# rps9 (40S ribosomal protein S9) in Xenopus tropicalis

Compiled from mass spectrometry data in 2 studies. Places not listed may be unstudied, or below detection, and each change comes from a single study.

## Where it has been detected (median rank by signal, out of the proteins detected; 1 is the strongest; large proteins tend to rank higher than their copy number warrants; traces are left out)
- toe tip with claw — no. 190 of 2100 (1 study)
- embryo — no. 190 of 1900 (1 study)
- back skin — no. 320 of 2100 (1 study)
- toe tip — no. 380 of 2300 (1 study)

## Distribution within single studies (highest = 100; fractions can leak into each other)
- toe tip with claw 100, back skin 55, toe tip 33

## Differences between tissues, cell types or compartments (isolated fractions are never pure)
- clawed inner toe tips vs back skin — Xenopus tropicalis — 1.7× higher (n=3)